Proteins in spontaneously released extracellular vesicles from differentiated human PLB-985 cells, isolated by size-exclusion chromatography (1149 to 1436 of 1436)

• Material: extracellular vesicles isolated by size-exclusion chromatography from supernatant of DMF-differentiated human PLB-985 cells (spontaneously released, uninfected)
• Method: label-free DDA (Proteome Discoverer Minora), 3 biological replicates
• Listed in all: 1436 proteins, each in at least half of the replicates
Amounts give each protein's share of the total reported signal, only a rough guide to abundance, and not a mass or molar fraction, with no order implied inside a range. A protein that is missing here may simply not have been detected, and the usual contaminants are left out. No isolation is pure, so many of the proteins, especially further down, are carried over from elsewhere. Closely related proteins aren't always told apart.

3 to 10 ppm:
gene	description	usual location
ABCF1	ATP-binding cassette sub-family F member 1	cytoplasm and nucleus
AK1	Adenylate kinase isoenzyme 1	cytoplasm
ALDH9A1	4-trimethylaminobutyraldehyde dehydrogenase	cytoplasm and cytosol
AMPD2	AMP deaminase 2	
AP2A2	AP-2 complex subunit alpha-2	
AP3B1	AP-3 complex subunit beta-1	cytoplasmic vesicle and clathrin-coated vesicle membrane
APBB1IP	Amyloid beta A4 precursor protein-binding family B member 1-interacting protein	cell membrane and cell projection
APCS	Serum amyloid P-component	secreted
APIP	Methylthioribulose-1-phosphate dehydratase	cytoplasm
APOE	Apolipoprotein E	secreted and extracellular space
APPL1	DCC-interacting protein 13-alpha	early endosome membrane and nucleus
ARAP1	Arf-GAP with Rho-GAP domain, ANK repeat and PH domain-containing protein 1	cytoplasm and Golgi
ARHGAP30	Rho GTPase-activating protein 30	
ARL15	ADP-ribosylation factor-like protein 15	
ARL3	ADP-ribosylation factor-like protein 3	Golgi and cytoplasm
ARPC5L	Actin-related protein 2/3 complex subunit 5-like protein	cytoplasm and cytoskeleton
ARRB2	Beta-arrestin-2	cytoplasm and nucleus
ARSB	Arylsulfatase B	
ATG3	Ubiquitin-like-conjugating enzyme ATG3	cytoplasm
ATP11B	Phospholipid-transporting ATPase IF	recycling endosome membrane and early endosome
ATP2A2	Sarcoplasmic/endoplasmic reticulum calcium ATPase 2	endoplasmic reticulum and sarcoplasmic reticulum membrane
ATP5PB	ATP synthase peripheral stalk subunit b, mitochondrial	mitochondrion
ATP5PD	ATP synthase peripheral stalk subunit d, mitochondrial	mitochondrion
ATP6V1H	V-type proton ATPase subunit H	cytoplasmic vesicle and clathrin-coated vesicle membrane
ATPSF0	Uncharacterized protein	
BAG2	BAG family molecular chaperone regulator 2	
BCAP31	B-cell receptor-associated protein 31	endoplasmic reticulum
BPNT1	3'(2'),5'-bisphosphate nucleotidase 1	
C1QBP	Complement component 1 Q subcomponent-binding protein, mitochondrial	mitochondrion and nucleus
CARS1	Cysteinyl-tRNA synthetase	
CBLB	E3 ubiquitin-protein ligase CBL	
CCDC88B	Coiled-coil domain-containing protein 88B	membrane and cytoplasm
COPS2	COP9 signalosome complex subunit 2	cytoplasm and nucleus
COPS6	COP9 signalosome complex subunit 6	
COPS7B	COP9 signalosome complex subunit 7b	
COPS8	COP9 signalosome complex subunit 8	
CORO7	Coronin-7	Golgi and cytoplasmic vesicle
CRKL	Crk-like protein	
CRLF3	Cytokine receptor-like factor 3	cytoplasm
CSDE1	Cold shock domain-containing protein E1	cytoplasm and stress granule
CTPS1	CTP synthase 1	cytoplasm and cytosol
DCK	Deoxycytidine kinase	nucleus
DDX1	ATP-dependent RNA helicase DDX1	
DNAJC7	DnaJ homolog subfamily C member 7	
DOK3	Docking protein 3	
DPP9	Dipeptidyl peptidase 9	
DUT	Deoxyuridine 5'-triphosphate nucleotidohydrolase	
EFR3A	Protein EFR3 homolog A	cell membrane and cytoplasm
EHD4	EH domain-containing protein 4	early endosome membrane and recycling endosome membrane
ELMO2	Engulfment and cell motility protein 2	
EXOC4	Exocyst complex component 4	midbody and midbody ring
EXOC5	Exocyst complex component 5	
FBL	rRNA 2'-O-methyltransferase fibrillarin	
FKBP5	Peptidyl-prolyl cis-trans isomerase FKBP5	cytoplasm and nucleus
GALNT2	Polypeptide N-acetylgalactosaminyltransferase 2	Golgi and secreted
GAPT	Protein GAPT	cell membrane
GATD3B	Glutamine amidotransferase-like class 1 domain-containing protein 3B, mitochondrial	
GDI1	Rab GDP dissociation inhibitor alpha	cytoplasm and Golgi
GET3	ATPase GET3	cytoplasm and endoplasmic reticulum
GLIPR1	Glioma pathogenesis-related protein 1	membrane
GMDS	GDP-mannose 4,6 dehydratase	
GPS1	COP9 signalosome complex subunit 1	cytoplasm and nucleus
H3-3A	Histone H3.3	nucleus and chromosome
HDAC1	Histone deacetylase 1	nucleus
HNRNPA3	Heterogeneous nuclear ribonucleoprotein A3	nucleus
HSD17B10	3-hydroxyacyl-CoA dehydrogenase type-2	mitochondrion
IMMT	MICOS complex subunit MIC60	mitochondrion
IMPDH1	Inosine-5'-monophosphate dehydrogenase	
JAK1	Tyrosine-protein kinase	
KIF23	Kinesin-like protein KIF23	
KLC1	Kinesin light chain	
LANCL1	Glutathione S-transferase LANCL1	
LDLR	Low-density lipoprotein receptor	
LGALS9	Galectin-9	cytoplasm and nucleus
LRRC47	Leucine-rich repeat-containing protein 47	
LUC7L3	Luc7-like protein 3	nucleus
MAPK14	Mitogen-activated protein kinase 14	
MAPKAPK3	MAP kinase-activated protein kinase 3	
MATR3	Matrin-3	
MBL2	Mannose-binding protein C	secreted
MCCC1	Methylcrotonoyl-CoA carboxylase subunit alpha, mitochondrial	
MCM2	DNA replication licensing factor MCM2	nucleus and chromosome
MCM5	DNA helicase	
ME2	NAD-dependent malic enzyme, mitochondrial	mitochondrion
MPST	3-mercaptopyruvate sulfurtransferase	cytoplasm and mitochondrion
MTAP	S-methyl-5'-thioadenosine phosphorylase	cytoplasm and nucleus
NMT1	Glycylpeptide N-tetradecanoyltransferase 1	
PAFAH1B2	Platelet-activating factor acetylhydrolase IB subunit alpha2	cytoplasm
PDHB	Pyruvate dehydrogenase E1 component subunit beta, mitochondrial	mitochondrion
PGLS	6-phosphogluconolactonase	cytoplasm
PGRMC2	Membrane-associated progesterone receptor component 2	membrane and nucleus
PHB1	Prohibitin 1	mitochondrion and nucleus
PLD1	Phospholipase D1	cytoplasm and perinuclear region
PLXNC1	Plexin-C1	membrane
PMPCB	Mitochondrial-processing peptidase subunit beta	
PPM1A	Protein phosphatase 1A	
PPP1CC	Serine/threonine-protein phosphatase PP1-gamma catalytic subunit	cytoplasm and nucleus
PPP6C	Serine/threonine-protein phosphatase 6 catalytic subunit	mitochondrion and cytoplasm
PRDX2	Peroxiredoxin-2	cytoplasm
PRPF40A	Pre-mRNA-processing factor 40 homolog A	nucleus
PRRC1	Protein PRRC1	Golgi and cytoplasm
PSMC5	26S proteasome regulatory subunit 8	cytoplasm and nucleus
PSMD1	26S proteasome non-ATPase regulatory subunit 1	
PSMD12	26S proteasome non-ATPase regulatory subunit 12	
PSMD7	26S proteasome non-ATPase regulatory subunit 7	
PSME2	Proteasome activator complex subunit 2	
PSMG1	Proteasome assembly chaperone 1	cytoplasm and endoplasmic reticulum
PTGS1	Prostaglandin G/H synthase 1	microsome membrane and endoplasmic reticulum
PTPN7	Protein-tyrosine-phosphatase	
PTPRE	Receptor-type tyrosine-protein phosphatase epsilon	cell membrane and cytoplasm
RAB22A	Ras-related protein Rab-22A	endosome membrane and cell membrane
RAB33B	Ras-related protein Rab-33B	
RAB4A	Ras-related protein Rab-4A	membrane and cytoplasm
RAP1GDS1	Rap1 GTPase-GDP dissociation stimulator 1	cytoplasm and cytosol
RASAL3	RAS protein activator like-3	cytoplasm and cell cortex
RBM39	RNA-binding protein 39	
RPL37A	Large ribosomal subunit protein eL43	cytoplasm
RRAGC	Ras-related GTP-binding protein C	cytoplasm and nucleus
RRAS	Ras-related protein R-Ras	cell membrane
S100A12	Protein S100-A12	secreted and cytoplasm
S100P	Protein S100-P	nucleus and cytoplasm
SAE1	SUMO-activating enzyme subunit 1	nucleus
SAMHD1	Deoxynucleoside triphosphate triphosphohydrolase SAMHD1	nucleus and chromosome
SAR1A	Small COPII coat GTPase SAR1A	endoplasmic reticulum and Golgi
SCRIB	Protein scribble homolog	
SEC13	Protein SEC13 homolog	cytoplasmic vesicle and copii-coated vesicle membrane
SEC23B	Protein transport protein Sec23B	cytoplasmic vesicle and copii-coated vesicle membrane
SEC61B	Protein transport protein Sec61 subunit beta	endoplasmic reticulum
SERINC1	Serine incorporator 1	endoplasmic reticulum
SF3A3	Splicing factor 3A subunit 3	nucleus
SF3B1	Splicing factor 3B subunit 1	nucleus
SGTA	Small glutamine-rich tetratricopeptide repeat-containing protein alpha	
SH3BP1	SH3 domain-binding protein 1	cell projection and cell junction
SLC25A10	Mitochondrial dicarboxylate carrier	mitochondrion
SLC25A3	Phosphate carrier protein, mitochondrial	
SLC25A5	ADP/ATP translocase 2	mitochondrion and membrane
SLC29A1	Equilibrative nucleoside transporter 1	basolateral cell membrane and apical cell membrane
SLC43A3	Equilibrative nucleobase transporter 1	basolateral cell membrane
SMC1A	Structural maintenance of chromosomes protein 1A	nucleus and chromosome
SMCHD1	Structural maintenance of chromosomes flexible hinge domain-containing protein 1	
SNX3	Sorting nexin-3	early endosome and cytoplasmic vesicle
SPCS1	Microsomal signal peptidase 12 kDa subunit	
SRP68	Signal recognition particle subunit SRP68	cytoplasm and nucleus
SRPRA	Signal recognition particle receptor subunit alpha	endoplasmic reticulum
SRPRB	Signal recognition particle receptor subunit beta	endoplasmic reticulum
SRRT	Serrate RNA effector molecule homolog	nucleus and nucleoplasm
SSR1	Signal sequence receptor subunit alpha	
STIM1	STIM1L	
STK38	Serine/threonine-protein kinase 38	nucleus and cytoplasm
SUCLG1	Succinate--CoA ligase [ADP/GDP-forming] subunit alpha, mitochondrial	mitochondrion
TARDBP	TAR DNA-binding protein 43	
TBC1D10C	Carabin	
TBCB	Tubulin-folding cofactor B	
TECR	Very-long-chain enoyl-CoA reductase	endoplasmic reticulum
THOC2	THO complex subunit 2	nucleus and cytoplasm
THOC6	THO complex subunit 6	nucleus
THRAP3	Thyroid hormone receptor-associated protein 3	nucleus and nucleoplasm
TMCO1	Calcium load-activated calcium channel	endoplasmic reticulum and Golgi
TNFRSF1B	Tumor necrosis factor receptor superfamily member 1B	cell membrane and secreted
TOR1AIP1	Torsin-1A-interacting protein 1	nucleus
TRIM21	E3 ubiquitin-protein ligase TRIM21	cytoplasm and cytoplasmic vesicle
TUBA1A	Tubulin alpha-1A chain	cytoplasm and cytoskeleton
TUBB6	Tubulin beta-6 chain	cytoplasm and cytoskeleton
U2AF1	Splicing factor U2AF 35 kDa subunit	nucleus
UBA6	Ubiquitin-like modifier-activating enzyme 6	
VDAC2	Outer mitochondrial membrane protein porin 2	
VPS26B	Vacuolar protein sorting-associated protein 26B	cytoplasm and membrane
VPS28	Vacuolar protein sorting-associated protein 28 homolog	
WDR77	Methylosome protein WDR77	nucleus and cytoplasm
WIPF1	WAS/WASL-interacting protein family member 1	cytoplasmic vesicle and cytoplasm
YKT6	Synaptobrevin homolog YKT6	cytoplasm and cytosol

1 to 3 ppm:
gene	protein name	usual location
ACAA1	3-ketoacyl-CoA thiolase, peroxisomal	
ACADM	Medium-chain specific acyl-CoA dehydrogenase, mitochondrial	
ACAP1	Arf-GAP with coiled-coil, ANK repeat and PH domain-containing protein 1	recycling endosome membrane
ACAP2	Arf-GAP with coiled-coil, ANK repeat and PH domain-containing protein 2	
ACOT7	Cytosolic acyl coenzyme A thioester hydrolase	
ACSL1	Long-chain-fatty-acid--CoA ligase 1	
ADPGK	ADP-dependent glucokinase	secreted
AGL	Glycogen debranching enzyme	cytoplasm
AIMP1	Aminoacyl tRNA synthase complex-interacting multifunctional protein 1	nucleus and cytoplasm
AIMP2	Aminoacyl tRNA synthase complex-interacting multifunctional protein 2	cytoplasm and cytosol
ATP5MF-PTCD1	ATP5MF-PTCD1 readthrough	
BRI3BP	BRI3-binding protein	mitochondrion
CDK1	Cyclin-dependent kinase 1	nucleus and cytoplasm
CLINT1	Clathrin interactor 1	cytoplasm and perinuclear region
DLAT	Acetyltransferase component of pyruvate dehydrogenase complex	
DOK2	Docking protein 2	
DTYMK	Thymidylate kinase	
DYNC1LI1	Cytoplasmic dynein 1 light intermediate chain 1	cytoplasm and chromosome
DYNLL2	Dynein light chain 2, cytoplasmic	cytoplasm and cytoskeleton
EIF3I	Eukaryotic translation initiation factor 3 subunit I	
EIF3M	Eukaryotic translation initiation factor 3 subunit M	cytoplasm
EIF4G1	Eukaryotic translation initiation factor 4 gamma 1	
EPHX1	Epoxide hydrolase 1	microsome membrane and endoplasmic reticulum
ERLIN2	Erlin-2	endoplasmic reticulum
ETFA	Electron transfer flavoprotein subunit alpha, mitochondrial	
EXOC3	Exocyst complex component 3	cytoplasm and perinuclear region
FAF2	FAS-associated factor 2	cytoplasm and lipid droplet
FAM120A	Constitutive coactivator of PPAR-gamma-like protein 1	cytoplasm and cell membrane
FDFT1	Squalene synthase	endoplasmic reticulum
GAPVD1	GTPase-activating protein and VPS9 domain-containing protein 1	membrane and endosome
GLMN	Glomulin	
GMFB	Glia maturation factor beta	
GPX4	Glutathione peroxidase	
GSTK1	Glutathione S-transferase kappa	
GUSB	Beta-glucuronidase	lysosome
H2AC20	Histone H2A type 2-C	nucleus and chromosome
KHSRP	Far upstream element-binding protein 2	nucleus and cytoplasm
KPNA3	Importin subunit alpha-4	cytoplasm and nucleus
LBR	Delta(14)-sterol reductase LBR	nucleus and endoplasmic reticulum
LONP1	Lon protease homolog, mitochondrial	
LRPAP1	Alpha-2-macroglobulin receptor-associated protein	rough endoplasmic reticulum lumen and endoplasmic reticulum
LRRC59	Leucine-rich repeat-containing protein 59	microsome membrane and endoplasmic reticulum
MAP2K1	Dual specificity mitogen-activated protein kinase kinase 1	cytoplasm and cytoskeleton
MAP2K2	Dual specificity mitogen-activated protein kinase kinase 2	cytoplasm and membrane
MCM3	DNA replication licensing factor MCM3	nucleus and chromosome
MT-CO2	Cytochrome c oxidase subunit 2	mitochondrion
MYG1	MYG1 exonuclease	
NADK2	NAD kinase 2, mitochondrial	mitochondrion
NASP	Nuclear autoantigenic sperm protein	cytoplasm and nucleus
NCBP1	Nuclear cap-binding protein subunit 1	nucleus and cytoplasm
NOMO3	Nodal modulator 3	
NOP58	Nucleolar protein 58	nucleus and nucleolus
NRAS	GTPase NRas	cell membrane and Golgi
NUDT5	ADP-sugar pyrophosphatase	
PIP4P2	Type 2 phosphatidylinositol 4,5-bisphosphate 4-phosphatase	late endosome membrane and lysosome
PM20D2	Xaa-Arg dipeptidase	
PPCS	Phosphopantothenate--cysteine ligase	
PSMD4	26S proteasome non-ATPase regulatory subunit 4	
PSTPIP2	Proline-serine-threonine phosphatase-interacting protein 2	cytoplasm and membrane
PTP4A1	Protein tyrosine phosphatase type IVA 1	
PTP4A2	Protein tyrosine phosphatase type IVA 2	
PTPA	Serine/threonine-protein phosphatase 2A activator	
RAD50	DNA repair protein RAD50	nucleus and chromosome
RASSF2	Ras association domain-containing protein 2	nucleus and cytoplasm
RECQL	ATP-dependent DNA helicase Q1	nucleus
RPS21	Small ribosomal subunit protein eS21	cytoplasm and cytosol
RPS6KA1	Ribosomal protein S6 kinase alpha-1	nucleus and cytoplasm
RTCA	RNA 3'-terminal phosphate cyclase	nucleus and nucleoplasm
SEC11A	Signal peptidase complex catalytic subunit SEC11	
SEC63	Translocation protein SEC63 homolog	endoplasmic reticulum
SEMG1	Semenogelin-1	secreted
SH3GLB1	Endophilin-B1	cytoplasm and Golgi
SNX1	Sorting nexin-1	endosome membrane and Golgi
SNX27	Sorting nexin-27	early endosome membrane and cytoplasm
STRAP	Serine-threonine kinase receptor-associated protein	cytoplasm and nucleus
STT3A	Dolichyl-diphosphooligosaccharide--protein glycosyltransferase subunit STT3A	endoplasmic reticulum
SUCLA2	Succinate--CoA ligase	
SUMF2	Inactive C-alpha-formylglycine-generating enzyme 2	
TAPBP	Tapasin	
TBXAS1	HCG14925, isoform CRA_a	
TIAL1	Nucleolysin TIAR	nucleus and cytoplasm
TIPRL	TIP41-like protein	cytoplasm
TYK2	Tyrosine-protein kinase	
UQCRB	Cytochrome b-c1 complex subunit 7	mitochondrion
USP7	Ubiquitin carboxyl-terminal hydrolase	
USP9X	Ubiquitin carboxyl-terminal hydrolase 9X	cytoplasm and cytosol
VDAC3	Non-selective voltage-gated ion channel VDAC3	mitochondrion and membrane
XPO7	Exportin-7	
XPOT	Exportin-T	nucleus and cytoplasm

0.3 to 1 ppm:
gene	description	usual location
AAA	Vesicle-fusing ATPase	
ACAD9	Complex I assembly factor ACAD9, mitochondrial	mitochondrion
ADAR	Double-stranded RNA-specific adenosine deaminase	
ADD3	Gamma-adducin	cytoplasm and cytoskeleton
AGPS	Alkyldihydroxyacetonephosphate synthase, peroxisomal	peroxisome
ARHGAP9	Rho GTPase-activating protein 9	
ARSA	Arylsulfatase A	endoplasmic reticulum and lysosome
CAMK1	Calcium/calmodulin-dependent protein kinase type 1	cytoplasm and nucleus
CAMK2B	Calcium/calmodulin-dependent protein kinase type II subunit beta	
CPOX	Oxygen-dependent coproporphyrinogen-III oxidase, mitochondrial	mitochondrion
DCTN1	Dynactin subunit 1	cytoplasm and cytoskeleton
EXOC2	Exocyst complex component 2	midbody and midbody ring
GCLC	Glutamate--cysteine ligase	
GMIP	GEM-interacting protein	
GMPS	GMP synthase [glutamine-hydrolyzing]	cytoplasm and cytosol
HAT1	Histone acetyltransferase type B catalytic subunit	nucleus and mitochondrion
IARS2	Isoleucine--tRNA ligase, mitochondrial	mitochondrion
IGF2BP3	Insulin-like growth factor 2 mRNA-binding protein 3	nucleus and cytoplasm
MFSD10	Major facilitator superfamily domain-containing protein 10	nucleus and cell membrane
NPM3	Nucleoplasmin-3	nucleus and nucleolus
OSBPL8	Oxysterol-binding protein	
PDS5B	Sister chromatid cohesion protein PDS5 homolog B	nucleus
POR	NADPH--cytochrome P450 reductase	
RBM14	RNA-binding protein 14	nucleus and nucleolus
TRAP1	Heat shock protein 75 kDa, mitochondrial	mitochondrion
TRIM28	Transcription intermediary factor 1-beta	nucleus
UBR4	E3 ubiquitin-protein ligase UBR4	cytoplasm and cytoskeleton

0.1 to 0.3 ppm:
gene	name	usual location
SCPEP1	Retinoid-inducible serine carboxypeptidase	secreted